PI 37:3

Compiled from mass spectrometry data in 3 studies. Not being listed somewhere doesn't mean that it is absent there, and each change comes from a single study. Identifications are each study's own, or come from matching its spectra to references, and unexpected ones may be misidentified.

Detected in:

* HEK293 cells (Homo sapiens); 1 study
* Huh7 cells (Homo sapiens); 1 study
* C2C12 cells (Mus musculus); 1 study
* testis (Mus musculus); 1 study
* heart (Mus musculus); 1 study

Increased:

* CHCHD10 S55L mutant vs wild type, both on control diet — heart of 75-day-old mice — 3.6-fold (n=8)
* Fads2 knockout vs wild type — testis of 8-10 week old male C57BL/6J mice — 2.1-fold (n=3)

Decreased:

* high fat diet vs control diet, in CHCHD10 S55L heterozygous mice — heart of 75-day-old mice — 2.8-fold (n=8)